Title: PF3D7_0630600, Deubiquitinating enzyme MINDY-3/4 conserved domain-containing protein, Plasmodium falciparum

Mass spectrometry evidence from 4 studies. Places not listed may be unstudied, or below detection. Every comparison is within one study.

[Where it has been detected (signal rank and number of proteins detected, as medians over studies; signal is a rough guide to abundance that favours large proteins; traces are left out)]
- gametocytes	no. 1400 of 4300 (1 study)
- cultured cells	no. 1300 of 3800 (2 studies, 880 to 1800)
- stage V gametocytes	no. 1100 of 2300 (1 study)
- asexual blood stage (Plasmodium falciparum with Homo sapiens)	no. 3100 of 5900 (1 study)

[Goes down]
- GID1 knockout vs wild type [Plasmodium falciparum parasites in cultured human red blood cells, whole cell lysate]: 1.5× (n=5)
- GID2 knockout vs wild type [Plasmodium falciparum parasites in cultured human red blood cells, whole cell lysate]: 1.6× (n=5)